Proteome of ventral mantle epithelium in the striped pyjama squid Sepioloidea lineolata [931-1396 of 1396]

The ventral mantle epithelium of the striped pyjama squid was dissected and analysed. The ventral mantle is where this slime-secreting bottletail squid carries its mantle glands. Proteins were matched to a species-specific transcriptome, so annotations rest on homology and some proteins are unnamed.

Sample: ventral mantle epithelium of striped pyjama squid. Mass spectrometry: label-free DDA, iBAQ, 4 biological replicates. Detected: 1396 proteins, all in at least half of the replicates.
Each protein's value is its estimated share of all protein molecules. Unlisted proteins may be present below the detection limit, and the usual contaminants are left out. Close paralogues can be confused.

gene or accession	protein	abundance (ppm)
m.34879	Membrane-associated protein Hem	17
m.29551	Glutamine synthetase	17
m.26641		17
m.39877	Cartilage oligomeric matrix protein	17
m.61120	Cytochrome c oxidase subunit 4 isoform 2, mitochondrial	17
m.42811	Trifunctional enzyme subunit alpha, mitochondrial	17
m.37857	Cytoplasmic dynein 1 heavy chain 1	17
m.14220	Delta-1-pyrroline-5-carboxylate dehydrogenase, mitochondrial	17
m.29428	Glutamate receptor 2	17
m.35772	Enolase-phosphatase E1 {ECO:0000255	17
m.44407		17
m.44920	Glycerol-3-phosphate dehydrogenase, mitochondrial	17
m.19276	Dolichyl-diphosphooligosaccharide--protein glycosyltransferase 48 kDa subunit	17
m.35539	Erlin-2 {ECO:0000250	17
m.31733	Glucose-6-phosphate 1-dehydrogenase	17
m.20981	Importin subunit beta-1	17
m.20870	Glucosamine-6-phosphate isomerase 2	17
m.48463	L-xylulose reductase	17
m.51869	Ryanodine receptor	17
m.9229	60S ribosomal protein L35a	16
m.18929		16
m.43870	Elongation factor 2	16
m.30992	Peptidyl-alpha-hydroxyglycine alpha-amidating lyase 2	16
m.10512	Protein FAM83B {ECO:0000305}	16
m.25599	Glyoxalase domain-containing protein 4	16
m.45688	Basic leucine zipper and W2 domain-containing protein 1	16
m.18193	Electron transfer flavoprotein subunit beta {ECO:0000305}	16
m.9549	Neuroglian	16
m.14710	Calmodulin	16
m.49883	Twitchin {ECO:0000303	16
m.14036	Ribosomal protein S6 kinase 2 alpha	16
m.29514	GDP-L-fucose synthase	16
m.9548	Neuroglian	16
m.14241	Peptidyl-prolyl cis-trans isomerase B	16
m.49816		16
m.55627	Heparanase	16
m.48872	26S proteasome non-ATPase regulatory subunit 12	16
m.50960	Protocadherin Fat 4	16
m.20002	Glutamate receptor 2	16
m.17061	Pseudouridine-5'-phosphatase {ECO:0000312	16
m.47501	Protein quaking-B	16
m.21022		16
m.41748	Unconventional myosin-VI	16
m.14598	2'-5'-oligoadenylate synthase 1	15
m.47287	Hsc70-interacting protein	15
m.7697	Moesin	15
m.5266		15
m.27119	Phenylalanine--tRNA ligase alpha subunit B	15
m.38967	DnaJ homolog subfamily A member 1	15
m.31435	Uncharacterized protein C05D11.1	15
m.24760	Matrix metalloproteinase-19	15
m.49461	6-phosphogluconolactonase	15
m.45804	Programmed cell death protein 5	15
m.15619	NADH dehydrogenase	15
m.27239	Cytoplasmic dynein 1 light intermediate chain 2	15
m.8543	Calcyclin-binding protein	15
m.5721	Ras-related protein Rab-8A	15
m.16777	Putative adenosylhomocysteinase 3	15
m.60917	Mannose-1-phosphate guanyltransferase beta	15
m.21499	Methylmalonic aciduria and homocystinuria type C protein homolog	15
m.47486	Nitric oxide synthase, inducible	14
m.49898	Titin	14
m.44901	KH domain-containing, RNA-binding, signal transduction-associated protein 3	14
m.1730	Laminin subunit beta-1	14
m.23436	Putative pyridoxal-dependent decarboxylase domain-containing protein 2	14
m.11737	Dolichol-phosphate mannosyltransferase subunit 1	14
m.35707	Probable ATP-dependent RNA helicase DDX17	14
m.20866		14
m.19834	Triple functional domain protein	14
m.27479	Kinesin heavy chain	14
m.45263	60S ribosomal protein L18a	14
m.29545	Endophilin-A2	14
m.48536	Cyclic GMP-AMP synthase	14
m.10113		14
m.40709	Serpin B6	14
m.35701	Rhomboid-related protein 2	14
m.11574	Heterogeneous nuclear ribonucleoprotein Q	14
m.14456	Peflin	14
m.22136	Very long-chain specific acyl-CoA dehydrogenase, mitochondrial	14
m.18919	Phospholipase B-like 1	14
m.27092	Adenylate kinase 2, mitochondrial {ECO:0000255	14
m.29987	Protein DEK	14
m.22477	WSC domain-containing protein 2	14
m.49418		13
m.26168	60S ribosomal protein L6	13
m.30159	2-oxoglutarate dehydrogenase, mitochondrial	13
m.18994		13
m.50747		13
m.1337	Peptidyl-prolyl cis-trans isomerase B	13
m.42663	MAGUK p55 subfamily member 6	13
m.45422	Hydroxylysine kinase	13
m.7115	Cytoplasmic dynein 1 heavy chain 1	13
m.11423	26S protease regulatory subunit 8	13
m.28788	N-acetylglucosamine-6-sulfatase	13
m.16932	60S ribosomal protein L29	13
m.22886	26S proteasome non-ATPase regulatory subunit 13	13
m.42709	Septin-11	13
m.34570	Cathepsin Z	13
m.29344	26S proteasome non-ATPase regulatory subunit 4	12
m.25424	Mitochondrial amidoxime reducing component 2	12
m.9457	Peroxiredoxin-4	12
m.24369	Chloride intracellular channel protein 5	12
m.34821	UDP-N-acetylhexosamine pyrophosphorylase	12
m.26398	Protein SEC13 homolog	12
m.57495	Phosphoglucomutase-2	12
m.22745	D-arabinono-1,4-lactone oxidase	12
m.48570	Protocadherin-19	12
m.37243	Caspase-3	12
m.48285	Actin-binding Rho-activating protein	12
m.22032	Vesicle-trafficking protein SEC22b	12
m.10063	26S protease regulatory subunit 10B	12
m.7291	3-hydroxyacyl-CoA dehydrogenase type-2	12
m.7826	Peptidase inhibitor R3HDML	11
m.34492	Multifunctional protein ADE2	11
m.31750	Tubulin beta chain	11
m.25120	V-type proton ATPase subunit E	11
m.34275	Titin	11
m.46608	Isoleucine--tRNA ligase, cytoplasmic	11
m.35041	Regucalcin	11
m.3950	Alpha-soluble NSF attachment protein	11
m.41247	26S proteasome non-ATPase regulatory subunit 11B	11
m.27077	2-amino-3-ketobutyrate coenzyme A ligase, mitochondrial	11
m.30384	Aldehyde dehydrogenase family 3 member B1	11
m.39604	Inter-alpha-trypsin inhibitor heavy chain H3	11
m.44651	Inter-alpha-trypsin inhibitor heavy chain H3	11
m.44684	Ubiquitin carboxyl-terminal hydrolase 14	11
m.13944	T-complex protein 1 subunit eta	11
m.59370	Ribokinase	11
m.46641	Calcyphosin-like protein	11
m.13248	Ubiquitin-conjugating enzyme E2 variant 2	11
m.43929	Aspartyl/asparaginyl beta-hydroxylase	11
m.44102	Splicing factor 3A subunit 1	10
m.40350	Uncharacterized oxidoreductase At1g06690, chloroplastic	10
m.19206	F-box/LRR-repeat protein 7	10
m.11781	26S protease regulatory subunit 6B	10
m.33025	Acylamino-acid-releasing enzyme	10
m.45848	T-complex protein 1 subunit theta	10
m.57570	E3 ubiquitin-protein ligase HERC2	10
m.43209	Double-stranded RNA-specific editase 1	10
m.52940	Cytoplasmic dynein 1 heavy chain 1	10
m.17449	Disks large homolog 1	10
m.18670	Neurexin-4	9.9
m.23328	Spliceosome RNA helicase Ddx39b	9.9
m.19564	Serine/arginine-rich splicing factor 7	9.9
m.38475	Caprin-2	9.9
m.19330	Kinectin	9.8
m.10959	Histidine triad nucleotide-binding protein 2, mitochondrial	9.7
m.1260	Phospholysine phosphohistidine inorganic pyrophosphate phosphatase	9.7
m.38544	Hydroxysteroid dehydrogenase-like protein 2	9.7
m.16755	Putative amine oxidase	9.7
m.37584	Peptidyl-prolyl cis-trans isomerase	9.6
m.23130	Calcium-regulated heat stable protein 1	9.6
m.39244	Plancitoxin-1	9.5
m.30401		9.5
m.18293	60S ribosomal protein L27	9.5
m.14787	Xaa-Pro aminopeptidase 1	9.5
m.51448	Cytochrome P450 3A16	9.5
m.23439	Pyridoxal-dependent decarboxylase domain-containing protein 1	9.5
TRINITY_DN61891_c0_g1_i1_frame_2_orf_2		9.3
m.46065	Troponin T, skeletal muscle	9.3
m.27954	Abl interactor 2	9.3
m.34920	V-type proton ATPase subunit d	9.3
m.16598	Cadherin EGF LAG seven-pass G-type receptor 3	9.2
m.15252	Kinesin-like protein KIF11 {ECO:0000250	9.2
m.60010	Prefoldin subunit 2	9.2
m.49031	rRNA 2'-O-methyltransferase fibrillarin	9.1
m.22961	Arsenite methyltransferase	9.1
m.61319	Serine/arginine-rich splicing factor 1	9
m.23874		9
m.34399	C2 domain-containing protein 2-like	8.8
m.21470	Mitochondrial carnitine/acylcarnitine carrier protein	8.8
m.34487	AP-1 complex subunit beta-1	8.7
m.22266	Acyloxyacyl hydrolase	8.7
m.21898	Alpha-parvin	8.7
m.13068	Collagen alpha-1(XII) chain	8.6
m.46723	Paramyosin	8.6
m.19224	Fumarate hydratase, mitochondrial	8.6
m.43936	C-1-tetrahydrofolate synthase, cytoplasmic	8.6
m.33396	Perilipin-2	8.6
m.22163	Sideroflexin-1	8.5
m.32240	Tripartite motif-containing protein 2	8.5
m.19000	Glia maturation factor beta	8.5
m.32728	Phenylalanine--tRNA ligase beta subunit	8.5
m.61221	NADH dehydrogenase	8.4
m.15878	NADH dehydrogenase	8.4
m.42903	Persulfide dioxygenase ETHE1, mitochondrial	8.2
m.42605	Glutathione S-transferase theta-1	8.2
m.42440	V-type proton ATPase subunit C 1-A	8.2
m.20226	Integrin alpha-6	8.2
m.46682	Diisopropyl-fluorophosphatase	8.2
m.22199	Tumor protein D52	8.2
m.49888	Titin	8.1
m.24914	26S proteasome non-ATPase regulatory subunit 6	8.1
m.18387	60S ribosomal protein L11	8.1
m.28789	Lissencephaly-1 homolog {ECO:0000255	8.1
m.7839	CD109 antigen	8.1
m.48845	Probable assembly chaperone of rpl4 {ECO:0000305}	8.1
m.7304	Lactoylglutathione lyase	8.1
m.13078	Dynactin subunit 3	8
m.10147	Phosphomannomutase	7.9
m.12811	ADP-ribosylation factor 6	7.9
m.37625	Heme oxygenase 1	7.9
m.28776	Heterochromatin protein 1-binding protein 3	7.9
m.18058	Serine/threonine-protein phosphatase PP2A	7.9
m.54693	CD109 antigen	7.9
m.36162	Vacuolar protein sorting-associated protein 35	7.8
m.38450	Aspartate--tRNA ligase, cytoplasmic	7.7
m.20827	Tissue alpha-L-fucosidase	7.6
m.14369	Lipoamide acyltransferase component of branched-chain alpha-keto acid dehydrogenase complex, mitochondrial	7.6
m.11284	Voltage-dependent calcium channel subunit alpha-2/delta-2	7.5
m.30837	Cytoplasmic dynein 1 intermediate chain 2	7.5
m.29160		7.5
m.18785	Ras-related protein Rab-3	7.5
m.38143	Insulin-degrading enzyme	7.5
m.42432	LanC-like protein 3	7.5
m.34137	Reticulon-4	7.4
m.33410	Ribonuclease UK114	7.4
m.43097	Soma ferritin	7.4
m.40567	Propionyl-CoA carboxylase alpha chain, mitochondrial	7.3
m.30305	Sulfotransferase 6B1	7.3
m.43016	Ribosome maturation protein SBDS	7.3
m.42775	ATP-dependent RNA helicase A	7.2
m.37049	Stereocilin	7.2
m.28723	Probable beta-D-xylosidase 6	7.2
m.37573	Heat shock cognate 71 kDa protein	7.2
m.12278	Anoctamin-6	7.2
m.35700	Alpha-N-acetylglucosaminidase	7.1
m.24551	Peptidyl-prolyl cis-trans isomerase FKBP4	7
m.17616	Threonine--tRNA ligase, cytoplasmic	7
m.5242	Calcium uniporter protein, mitochondrial	7
m.5213	Glypican-6	6.9
m.35315	26S proteasome non-ATPase regulatory subunit 1	6.9
m.7401	Ras-related protein R-Ras2	6.9
m.30747	Kynurenine--oxoglutarate transaminase 3	6.7
m.33341	26S protease regulatory subunit 7	6.7
m.44855	Toll-like receptor 3	6.7
m.61091	ADP-ribosylation factor-like protein 1	6.7
m.21843	DNA-(apurinic or apyrimidinic site) lyase	6.7
m.44910		6.7
m.34717	Organic cation transporter protein	6.6
m.41387	GTP-binding protein Rheb homolog	6.5
m.24226	Myeloma-overexpressed gene 2 protein homolog	6.5
m.18939	Serine/threonine-protein kinase PAK 2	6.5
m.33572	Wiskott-Aldrich syndrome protein family member 3	6.5
m.10647	Methionine adenosyltransferase 2 subunit beta	6.4
m.26946	MICAL-like protein 2	6.4
m.12018		6.4
m.52190	Titin	6.4
m.18539	Succinyl-CoA ligase	6.3
m.51489	Phosphatidylinositol 5-phosphate 4-kinase type-2 beta	6.3
m.13286	D-dopachrome decarboxylase	6.2
m.42014	Serine/threonine-protein phosphatase 2A 56 kDa regulatory subunit alpha isoform	6.2
m.3744	Acetylcholinesterase	6.1
m.36651	Syntaxin-binding protein 1	6.1
m.59429	Calpain-B	6
m.42987	TAR DNA-binding protein 43	6
m.10591	Prefoldin subunit 1	5.9
m.40605		5.8
m.7968	Dolichyl-diphosphooligosaccharide--protein glycosyltransferase subunit STT3A	5.8
m.30560	Vigilin	5.8
m.33471	Cystathionine gamma-lyase	5.8
m.48764	Receptor-type tyrosine-protein phosphatase delta	5.8
m.46330	Heterogeneous nuclear ribonucleoprotein L	5.7
m.42667	Tankyrase-like protein {ECO:0000303	5.7
m.20147	Counting factor associated protein D	5.6
m.26341	Cytospin-A	5.5
m.46564	2-oxoisovalerate dehydrogenase subunit alpha, mitochondrial	5.5
m.47185	Lambda-crystallin homolog	5.5
m.49885	Twitchin {ECO:0000303	5.5
m.30709	Coatomer subunit beta	5.5
m.36509	Dynamin-1-like protein	5.4
m.14037		5.3
m.29360	Ras-related protein Rab-27A	5.3
m.48548	RNA binding motif protein, X-linked-like-1	5.2
m.25603	ATP-citrate synthase	5.2
m.19408	Titin	5.2
m.30076	Eukaryotic translation initiation factor 3 subunit A {ECO:0000255	5.2
m.4052	Trans-1,2-dihydrobenzene-1,2-diol dehydrogenase	5.2
m.41390	Cytochrome b-c1 complex subunit Rieske, mitochondrial	5.1
m.55597	Lysosomal alpha-glucosidase	5.1
m.46895	Titin	5
m.15725	Voltage-dependent calcium channel subunit alpha-2/delta-2	4.9
m.58254	NADH dehydrogenase	4.9
m.24929	Staphylococcal nuclease domain-containing protein 1	4.9
m.40668	Aminoacylase-1B	4.9
m.5470	Fumarylacetoacetate hydrolase domain-containing protein 2	4.9
m.36521	26S proteasome non-ATPase regulatory subunit 2	4.9
m.32277	Plasminogen activator inhibitor 1 RNA-binding protein	4.9
m.16210	Glutathione reductase, mitochondrial	4.8
m.60146		4.8
m.39327	Importin-5	4.8
m.29891		4.8
m.19982	60S ribosomal protein L5	4.8
m.33859	Wolframin	4.7
m.28965	Coatomer subunit gamma-2	4.6
m.42929	Protein wos2	4.6
m.28927	Coatomer subunit alpha	4.6
m.14893	26S protease regulatory subunit 4	4.6
m.48684	Cadherin EGF LAG seven-pass G-type receptor 1	4.6
m.19973	Integrin beta-PS	4.5
m.43970	Nucleolin	4.5
m.27284	Cdc42-interacting protein 4 homolog	4.5
m.36811	Eukaryotic translation initiation factor 3 subunit L {ECO:0000255	4.4
m.37593	Peptidyl-prolyl cis-trans isomerase	4.4
m.32246	Aldehyde dehydrogenase family 16 member A1	4.4
m.42549	Tropomyosin	4.4
m.40970	DBH-like monooxygenase protein 1	4.4
m.46102	von Willebrand factor D and EGF domain-containing protein	4.4
m.22930	Ubiquitin-protein ligase E3B	4.3
m.27981	Protein MON2 homolog	4.3
m.28232	Putative ATP-dependent RNA helicase Pl10	4.3
m.7077	Twinfilin-1	4.3
m.37429	NADH-ubiquinone oxidoreductase 75 kDa subunit, mitochondrial	4.2
m.13290	Proteasome subunit alpha type-2	4.2
m.1866		4.2
m.47235	Talin-1	4.1
m.21275	Zinc finger RNA-binding protein	4.1
m.9798	60S ribosomal protein L13	4.1
m.60855	Alpha-N-acetylglucosaminidase	4.1
m.23676	Pyruvate kinase PKM	4
m.5345	Aldehyde dehydrogenase family 3 member B1	4
m.49825	Inosine-5'-monophosphate dehydrogenase 1b {ECO:0000255	3.9
m.19439	Histone H2B.3	3.9
m.41510	Neurexin-1	3.9
m.32151	Sorbin and SH3 domain-containing protein 1	3.9
m.34830	DnaJ homolog subfamily B member 4	3.8
m.27178	Pyruvate kinase PKM	3.8
m.29921	Cytosolic 10-formyltetrahydrofolate dehydrogenase	3.8
m.35922	Serine/threonine-protein phosphatase 2A 55 kDa regulatory subunit B alpha isoform	3.8
m.24932	Putative aquaporin-10	3.8
m.47526	Lysosomal alpha-mannosidase	3.8
m.1457	Spermidine synthase	3.7
m.11669	Dipeptidase 1	3.7
m.49233	Spectrin beta chain, non-erythrocytic 2	3.7
m.36712	Proliferation-associated protein 2G4	3.7
m.47292	Ras-related protein Rab-32	3.6
m.44875	Adenosine kinase	3.6
m.23528	Proteasome subunit alpha type-5	3.5
m.20710		3.5
m.33649	Eukaryotic peptide chain release factor GTP-binding subunit ERF3A	3.5
m.5597	ATP synthase subunit delta, mitochondrial	3.5
m.31559	Vesicle-fusing ATPase	3.5
m.61057	Putative tyrosinase-like protein tyr-3	3.5
m.18762	Protein arginine N-methyltransferase 1	3.5
m.30337	Serine/threonine-protein kinase 25	3.5
m.37418	Ubiquitin-conjugating enzyme E2 G1	3.4
m.20033	Epidermal growth factor receptor substrate 15-like 1	3.4
m.43388	Putative hexokinase HKDC1	3.4
m.35964	Fragile X mental retardation syndrome-related protein 1 homolog B	3.4
m.46704	Guanine nucleotide-binding protein G(s) subunit alpha	3.3
m.16416	Calexcitin-2	3.3
m.56763	Glycogen debranching enzyme	3.3
m.45092	Coatomer subunit delta	3.2
m.29415	Cytochrome c1, heme protein, mitochondrial	3.2
m.33970	UTP--glucose-1-phosphate uridylyltransferase	3.2
m.14118	E3 ubiquitin-protein ligase LRSAM1 {ECO:0000250	3.1
m.9274	Phosphorylase b kinase regulatory subunit alpha, skeletal muscle isoform	3.1
m.60916	Cytoplasmic dynein 1 heavy chain 1	3.1
m.29930	Heterogeneous nuclear ribonucleoprotein A1	3.1
m.9041	6-phosphogluconate dehydrogenase, decarboxylating	3
m.35987	Cytoplasmic FMR1-interacting protein	3
m.17956	60S ribosomal protein L8	3
m.35324	Alanine--tRNA ligase, cytoplasmic {ECO:0000255	3
m.34155	Protein scribble homolog	2.9
m.10138	Eukaryotic translation initiation factor 3 subunit E-B {ECO:0000255	2.9
m.33264	Lysosomal alpha-mannosidase	2.9
m.39527	Protocadherin Fat 4	2.9
m.11007	Phosphatidylinositol transfer protein beta isoform	2.9
m.33497	Cytochrome P450 2U1	2.9
m.32552	Probable proline--tRNA ligase, mitochondrial	2.9
m.33861	Eukaryotic translation initiation factor 3 subunit B {ECO:0000255	2.8
m.12852	AP-2 complex subunit mu	2.8
m.5715	Proto-oncogene DBL	2.8
m.34342	Titin	2.6
m.38992		2.6
m.22800	NADH dehydrogenase	2.6
m.26619	6-phosphofructo-2-kinase/fructose-2,6-bisphosphatase 3	2.6
m.47016	Coatomer subunit epsilon	2.6
m.39487	Tripartite motif-containing protein 2	2.6
m.49522	Endoplasmic reticulum resident protein 44	2.6
m.23381	Succinate dehydrogenase	2.6
m.47906	Spectrin alpha chain	2.6
m.35534	Actin-related protein 2/3 complex subunit 2	2.5
m.45781	Serine/arginine-rich splicing factor 2	2.5
m.40687	Zinc finger protein 609	2.5
m.49887	Titin	2.5
m.42868	cAMP-dependent protein kinase type II regulatory subunit	2.5
m.54069	Copine-8 {ECO:0000305}	2.5
m.50263	Cathepsin B	2.5
m.36823	Protein disulfide-isomerase A5	2.5
m.34899	Valine--tRNA ligase	2.4
m.35737	Phosphotriesterase-related protein	2.4
m.2477	Deoxyhypusine hydroxylase {ECO:0000255	2.4
m.18890	Golgi phosphoprotein 3 homolog sauron {ECO:0000305}	2.4
m.43425	N-acetylated-alpha-linked acidic dipeptidase 2	2.3
m.19449	Eukaryotic translation initiation factor 2 subunit 3	2.3
m.32122	Paxillin	2.3
m.29634	Acyl-coenzyme A thioesterase 8	2.3
m.51528		2.3
m.2528	Tankyrase-like protein {ECO:0000303	2.2
m.42844	Eukaryotic translation initiation factor 4 gamma 1	2.2
m.44077	60 kDa neurofilament protein	2.1
m.24099	Methionine--tRNA ligase, cytoplasmic	2.1
m.20136	Metabotropic glutamate receptor 7	2.1
m.46679	Acyl-CoA synthetase short-chain family member 3, mitochondrial	2.1
m.34579	Transmembrane GTPase Marf	2.1
m.15384	Elongation factor Tu, mitochondrial	2.1
m.46635		2.1
m.33004	Apoptosis-inducing factor 1, mitochondrial	2.1
m.31424	Cadherin-87A	2
m.33680	Redox-regulatory protein FAM213A	1.9
m.26048	Tyrosine-protein kinase Src42A	1.9
m.37919	Leucine--tRNA ligase, cytoplasmic	1.9
m.36406	Probable metabotropic glutamate receptor mgl-1	1.8
m.10319	Fructose-1,6-bisphosphatase isozyme 2	1.7
m.32591	Ryanodine receptor	1.7
m.42567	Tropomyosin-1	1.7
m.38002	E3 ubiquitin-protein ligase NEDD4-like	1.7
m.51828	Sorting nexin-5	1.6
m.31257	Myotrophin	1.6
m.16358	Sequestosome-1	1.6
m.35138	Protein Shroom3	1.6
m.11420	Translin	1.6
m.32946	Poly(U)-specific endoribonuclease	1.5
m.1318	Deoxyribose-phosphate aldolase	1.5
m.8469	Major vault protein {ECO:0000312	1.5
m.10870	Core histone macro-H2A.1	1.5
m.34367	Septin-2	1.5
m.27049	Beta-galactosidase	1.4
m.31835	Sacsin	1.4
m.35	Putative peptidyl-prolyl cis-trans isomerase dodo	1.4
m.44921	Adenylosuccinate synthetase isozyme 1 {ECO:0000255	1.3
m.22988	Glycerol-3-phosphate dehydrogenase, mitochondrial	1.3
m.37675	KN motif and ankyrin repeat domain-containing protein 1	1.3
m.21570	Eukaryotic translation initiation factor 3 subunit F {ECO:0000255	1.3
m.30373	Heterogeneous nuclear ribonucleoprotein K	1.2
m.43800	Beta-mannosidase	1.2
m.18323	Nucleobindin-2	1.2
m.28274	Cytochrome P450 3A6	1.2
m.41060	Receptor-type tyrosine-protein phosphatase N2	1.1
m.27156		1.1
m.24273	Junctophilin-1	1
m.22840	Prominin-1	1
m.41224	5'-3' exoribonuclease 2	1
m.4449	Ribose-5-phosphate isomerase	1
m.47890	Spectrin beta chain	1
m.39434	Formin-like protein CG32138	0.96
m.6915	ATP-dependent RNA helicase DDX1	0.95
m.38961	26S proteasome non-ATPase regulatory subunit 3	0.9
m.42455	N,N'-diacetylchitobiase	0.89
m.43017	Putative helicase MOV-10	0.89
m.40825	Piwi-like protein 1	0.83
m.31764	Ras GTPase-activating-like protein IQGAP1	0.73
m.24423	NADH dehydrogenase	0.69
m.35744	Metabotropic glutamate receptor 3	0.62
m.47929	Spectrin alpha chain	0.6
m.48247	DNA-dependent protein kinase catalytic subunit	0.58
m.33375	MICOS complex subunit Mic19	0.57
m.46293	CUB and sushi domain-containing protein 1	0.5
m.40302	Probable G-protein coupled receptor 158	0.47
m.44081	Poly(A)-specific ribonuclease PARN	0.44
m.47664	Spectrin beta chain	0.43
m.7294	Glycogen	0.43
m.39020	Actin, cytoplasmic	0.4
m.29748	NAD(P) transhydrogenase, mitochondrial	0.36
m.33486	Tyrosine-protein kinase PR2	0.3